Tc00.1047053506247.220 (Histidine ammonia-lyase) in Trypanosoma cruzi

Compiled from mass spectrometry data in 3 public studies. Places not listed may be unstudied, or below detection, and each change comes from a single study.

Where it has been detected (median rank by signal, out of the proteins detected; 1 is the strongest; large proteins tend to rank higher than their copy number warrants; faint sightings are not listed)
- epimastigotes | rank 59 of 7500 (1 study)
- cultured cells | rank 64 of 2600 (2 studies, 56 to 72)
- cultured cells | rank 85 of 1900 (1 study)
- trypomastigotes | rank 110 of 3400 (1 study)
- cultured cells (Trypanosoma cruzi with Rattus norvegicus) | rank 410 of 3100 (1 study)
- amastigotes | rank 830 of 4700 (1 study)

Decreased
- Trypanosoma cruzi CL Brener parasites | amastigote vs epimastigote stage | 16× (n=8)
- Trypanosoma cruzi Sylvio X10 amastigotes purified from infected H9-C2 cardiomyocyte cultures vs Trypanosoma cruzi Sylvio X10 epimastigotes from axenic culture | amastigotes vs epimastigotes | 4.1× (n=4)
- Trypanosoma cruzi Sylvio X10 cell culture-derived trypomastigotes from infected H9-C2 cardiomyocyte cultures vs Trypanosoma cruzi Sylvio X10 epimastigotes from axenic culture | cell-derived trypomastigotes vs epimastigotes | 4.1× (n=4)